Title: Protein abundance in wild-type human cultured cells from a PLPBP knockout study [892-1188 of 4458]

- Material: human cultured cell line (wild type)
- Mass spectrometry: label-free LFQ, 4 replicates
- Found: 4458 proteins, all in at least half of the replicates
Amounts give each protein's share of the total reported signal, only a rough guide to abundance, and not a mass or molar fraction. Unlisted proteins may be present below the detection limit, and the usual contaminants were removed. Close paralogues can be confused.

MOGS: 0.02%; DIABLO: 0.02%; ABCD3: 0.02%; TXNDC17: 0.02%; OGT: 0.02%; RPL29: 0.02%; EEA1: 0.02%; EIF1AX/EIF1AY: 0.02%; CSNK2A2: 0.02%; UBE2O: 0.02%; ANXA7: 0.02%; CALD1: 0.02%; CLINT1: 0.02%; NAA50: 0.019%; PDCD4: 0.019%; TMED9: 0.019%; RCN2: 0.019%; LRRC47: 0.019%; PIN1: 0.019%; KRAS: 0.019%; HMOX2: 0.019%; DNAJC9: 0.019%; GSTK1: 0.019%; NCAPH: 0.019%; B4DSQ5 (Protein transport protein SEC23): 0.019%; CYRIB: 0.019%.
DFFA: 0.019%; EIF3K: 0.019%; BAG6: 0.019%; EML4: 0.019%; CDK4: 0.019%; TXNRD1: 0.019%; PREP: 0.019%; GSTM2: 0.019%; FAM50A: 0.019%; SUPT5H: 0.019%; YTHDF2: 0.019%; PDS5A: 0.019%; COPS6: 0.019%; POR: 0.019%; SART3: 0.019%; TIMM44: 0.019%; TRMT10C: 0.019%; TBCE: 0.019%; RHOA: 0.019%; SLK: 0.019%; SLC25A24: 0.019%; RAB10: 0.019%; PLOD1: 0.019%; ANP32E: 0.019%; UBA6: 0.019%; GOLGB1: 0.019%.
RAB5B: 0.018%; SAR1A: 0.018%; GPD2: 0.018%; HYPK: 0.018%; GLOD4: 0.018%; UBTF: 0.018%; GNPDA1: 0.018%; PSMD10: 0.018%; CRK: 0.018%; NDUFA10: 0.018%; SH3GLB1: 0.018%; TUBG1/TUBG2: 0.018%; AP1M1: 0.018%; BLVRA: 0.018%; VAPB: 0.018%; DPP3: 0.018%; COX6A1: 0.018%; RPL34: 0.018%; NT5DC1: 0.018%; EIF5: 0.018%; SBDS: 0.018%; TBCB: 0.018%; PAFAH1B2: 0.018%; PHPT1: 0.018%; IDI1: 0.018%; NAPA: 0.018%.
GRB2: 0.018%; ACBD3: 0.018%; BSG: 0.018%; TXNDC12: 0.018%; CNDP2: 0.018%; NDUFS3: 0.018%; SKIC8: 0.018%; AGK: 0.018%; ALDH3A2: 0.018%; UBE2D2/UBE2D3: 0.018%; VPS29: 0.018%; CPSF6: 0.018%; SMS: 0.017%; FERMT2: 0.017%; MTREX: 0.017%; TCOF1: 0.017%; DLST: 0.017%; DPY30: 0.017%; PTPN11: 0.017%; MRE11: 0.017%; G3BP2: 0.017%; CAT: 0.017%; HIBCH: 0.017%; AP2A1: 0.017%; CIAPIN1: 0.017%; AIP: 0.017%.
TIMM23/TIMM23B: 0.017%; NAE1: 0.017%; DNAJB1: 0.017%; ISOC1: 0.017%; PTPN1: 0.017%; MRI1: 0.017%; CCAR1: 0.017%; PLIN3: 0.017%; ANKFY1: 0.017%; TWF2: 0.017%; HBS1L: 0.017%; SNX6: 0.017%; GRHPR: 0.017%; SRSF11: 0.017%; GGCT: 0.017%; GTF2F1: 0.017%; TIPRL: 0.017%; CAPNS1: 0.017%; VAPA: 0.017%; MCMBP: 0.017%; SORD: 0.017%; AFG3L2: 0.017%; RPL35A: 0.017%; SRRT: 0.017%; CYFIP2: 0.017%; SRSF7: 0.017%.
SUCLA2: 0.017%; RBM26: 0.017%; ACP1: 0.017%; FSCN1: 0.017%; COLGALT1: 0.017%; OSBP: 0.016%; NHERF1: 0.016%; SLC1A5: 0.016%; LMNB1: 0.016%; AKR1A1: 0.016%; SCAMP3: 0.016%; PFDN6: 0.016%; FAM162A: 0.016%; LARP1: 0.016%; CISD1: 0.016%; CHCHD3: 0.016%; RAB5C: 0.016%; PTMA: 0.016%; RDH11: 0.016%; CTBP1: 0.016%; SNRPA1: 0.016%; RRBP1: 0.016%; WDR77: 0.016%; TSR1: 0.016%; CLPB: 0.016%; CPNE1: 0.016%.
SH3GL1: 0.016%; MATR3: 0.016%; MAPRE2: 0.016%; MKI67: 0.016%; TACO1: 0.016%; CAPRIN1: 0.016%; ZC3HAV1: 0.016%; DPM1: 0.016%; CUL3: 0.016%; NRDC: 0.016%; TLE3: 0.016%; PKN2: 0.016%; RPL28: 0.016%; CLTA: 0.016%; SKP1: 0.016%; DNAJB11: 0.016%; RNF40: 0.016%; SUCLG1: 0.016%; PPP2CA/PPP2CB: 0.016%; LARS2: 0.016%; ELOB: 0.016%; SNRNP70: 0.016%; COX7A2: 0.016%; ITGB1: 0.016%; RPL31: 0.016%; CELF1: 0.016%.
MRPS22: 0.016%; CTNND1: 0.016%; MRPS7: 0.016%; PPP2R2A: 0.016%; VTA1: 0.015%; FKBP10: 0.015%; COPS5: 0.015%; IPO11: 0.015%; GTF2F2: 0.015%; EIF4E: 0.015%; UBE2K: 0.015%; GET3: 0.015%; SEC13: 0.015%; CARS1: 0.015%; GTPBP1: 0.015%; CDC5L: 0.015%; SGTA: 0.015%; TBRG4: 0.015%; PFDN5: 0.015%; PRKACA: 0.015%; RFC2: 0.015%; ACAA2: 0.015%; NDUFA5: 0.015%; TST: 0.015%; CKS1B: 0.015%; AK4: 0.015%.
CUTA: 0.015%; AK1: 0.015%; DTYMK: 0.015%; KPNA6/KPNA5: 0.015%; SEC24C: 0.015%; ATP5MG: 0.015%; COX6B1: 0.015%; SF3B5: 0.015%; NDUFB10: 0.015%; RANBP3: 0.015%; PGM3: 0.015%; NUCKS1: 0.015%; NDRG3: 0.015%; RRM2: 0.015%; TRIM25: 0.015%; FANCI: 0.015%; PMPCB: 0.015%; DSP: 0.015%; U2SURP: 0.015%; ECI1: 0.015%; SMU1: 0.015%; CSTF3: 0.015%; RBM12: 0.015%; SPART: 0.015%; RNASEH2A: 0.015%; GAPVD1: 0.015%.
DNAAF5: 0.015%; HDHD5: 0.015%; TOR1AIP1: 0.015%; FAM98B: 0.015%; DHX30: 0.015%; PGRMC2: 0.015%; UCHL3: 0.015%; LRRC40: 0.014%; CCAR2: 0.014%; LSM2: 0.014%; CNPY2: 0.014%; SF3B4: 0.014%; MIA3: 0.014%; STAT3: 0.014%; AASDHPPT: 0.014%; RAB3GAP2: 0.014%; MAT2B: 0.014%; MYG1: 0.014%; MRPS31: 0.014%; SMAP: 0.014%; OGDH: 0.014%; CLPX: 0.014%; SRSF5: 0.014%; PTPA: 0.014%; PAPOLA: 0.014%; ABRACL: 0.014%.
CCDC124: 0.014%; BAG2: 0.014%; ZW10: 0.014%; UFM1: 0.014%; SLC25A1: 0.014%; GIGYF2: 0.014%; TBCD: 0.014%; FKBP5: 0.014%; RPAP3: 0.014%; NUCB2: 0.014%; SEC16A: 0.014%; THOP1: 0.014%; ATP6V1B2: 0.014%; TUBA1C: 0.014%; PCNP: 0.014%; PDCD6: 0.014%; UFD1: 0.014%; MAP2K2: 0.014%; ADI1: 0.014%; POLA1: 0.014%; NUP210: 0.014%; SUCLG2: 0.014%; SERPINB6: 0.014%; CTBP2: 0.014%; CMPK1: 0.014%; AP3M1: 0.014%.
MACF1: 0.014%; CARHSP1: 0.014%; AP2A2: 0.014%; SAMM50: 0.014%; CSNK2B: 0.014%; SNRPF: 0.013%; TPD52: 0.013%; GBF1: 0.013%; TIMM13: 0.013%; GABARAPL2: 0.013%; DAP3: 0.013%.